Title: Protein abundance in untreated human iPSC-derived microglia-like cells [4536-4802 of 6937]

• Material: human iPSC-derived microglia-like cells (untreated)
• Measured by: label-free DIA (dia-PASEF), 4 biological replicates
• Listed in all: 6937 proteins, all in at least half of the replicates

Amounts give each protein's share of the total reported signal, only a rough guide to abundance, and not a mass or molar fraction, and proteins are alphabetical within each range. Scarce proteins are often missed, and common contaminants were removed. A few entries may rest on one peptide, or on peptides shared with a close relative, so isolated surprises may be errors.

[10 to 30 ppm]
• AATF
• ABCA1
• ABHD4
• ACAD11
• ACOX2
• ACOX3
• ADAM12
• ADD3
• AGPAT2
• AHR
• ALDOB
• AMDHD1
• ANKRD17
• AP4B1
• AP4S1
• ARB2A
• ARL6IP4
• ATG13
• ATPAF1
• B3GALT6
• B4GALT7
• BECN1
• BLOC1S6
• BMPER
• BNIP3L
• BORCS7
• BRD1
• BRPF1
• BST1
• C11orf98
• C2orf76
• C8orf33
• CALHM2
• CAPN6
• CASP4
• CBLL1
• CD2BP2
• CD37
• CDC27
• CDS2
• CEP170
• CERS4
• CHCHD4
• CHKA
• CHLSN
• CHMP2B
• CHN2
• CHPF2
• CLDND1
• CNNM3
• CNRIP1
• COG1
• COG3
• COMMD6
• COPS8
• COQ2
• COX11
• COX19
• DCTPP1
• DDX10
• DHRS11
• DHX37
• DLGAP4
• DMXL2
• DNAJC19
• DNTTIP1
• DPYSL4
• DTX2
• DUSP12
• ECD
• ELAVL4
• ELOA
• ENDOG
• ENGASE
• ERCC6
• ERLEC1
• ERLIN1
• EXD2
• EXOC6B
• FBXO21
• FCGR2A
• FHL3
• FN3K
• FOXB1
• GIGYF2
• GNPTAB
• GPAT4
• GPKOW
• GPRIN3
• GRAMD4
• GTF2A2
• GTF2E1
• GTF2E2
• GTF2H3
• H3C1/H3-3A/H3-4/…
• HAVCR2
• HECTD4
• HERC1
• HEXD
• HIKESHI
• HLA-DOA
• HRAS
• IP6K1
• IPO13
• IRF3
• ISYNA1
• JAML
• JCHAIN
• KAT6B
• KCMF1
• KEAP1
• KHNYN
• KIN
• KRT19
• L3HYPDH
• LAIR1
• LDHD
• LMO7
• LTN1
• MAFG
• MAGED1
• MAP3K7
• MAP4K2
• MARCKSL1
• MAST4
• MCM3AP
• MCRIP1
• MED24
• MEF2C
• METTL14
• MFF
• MIEF1
• MLF2
• MLKL
• MRC1
• MRM1
• MRPL50
• MRPS12
• MTMR1
• NCAPG
• NDC1
• NF1
• NFYC
• NKIRAS2
• NLE1
• NMRK1
• NPEPL1
• NSL1
• NSMAF
• NSUN5P2
• NVL
• ODR4
• PAN2
• PDK2
• PDPK1
• PHKG2
• PIEZO1
• PIKFYVE
• PITPNC1
• PLAUR
• PLS3
• POGLUT1
• POLR1C
• PPP2R2D
• PRORP
• PRPF39
• PRTFDC1
• PSENEN
• PTAFR
• PTEN
• PUS7
• PWP1
• PXK
• RAB27B
• RAB33A
• RABAC1
• RABEPK
• RABGAP1L
• RARS2
• RASSF4
• RBM19
• RCAN1
• RCL1
• RFC1
• RFFL
• RFK
• RILPL2
• RLN1
• RNF130
• RNF170
• RNF2
• RPL7L1
• S100A9
• SBF2
• SCO2
• SDAD1
• SEC11C
• SF3B5
• SGF29
• SH3PXD2A
• SIPA1L1
• SLC12A2
• SLC25A35
• SLC25A36
• SLC27A3
• SLC35B4
• SLFN5
• SMCR8
• SMNDC1
• SNUPN
• SNX13
• SNX14
• SOWAHC
• SP140L
• SRPK2
• SRR
• SSH1
• STK17A
• STK25
• STK32C
• STS
• SUDS3
• SUMF1
• TANC2
• TAPBPL
• TARS3
• TBC1D24
• TCEAL5/TCEAL3
• TENT2
• TFB2M
• TFCP2
• TIMM10
• TIMP3
• TLR1
• TM7SF3
• TM9SF1
• TMCC3
• TMEM176B
• TMEM245
• TMEM51
• TPRG1L
• TRIM3
• TRMT61A
• TSPAN1
• TSPYL1
• TUBGCP4
• UBE2L6
• UPP2
• UQCC5
• UVRAG
• VEZF1
• VMA22
• WDR41
• WDR74
• WDR75
• WIPI2
• WRAP73
• YIPF5
• ZBTB8OS
• ZC3H7A
• ZFAND1
• ZFYVE16
• ZNF22
• ZNF318
• ZNF362
• ZNF385A
• ZNF568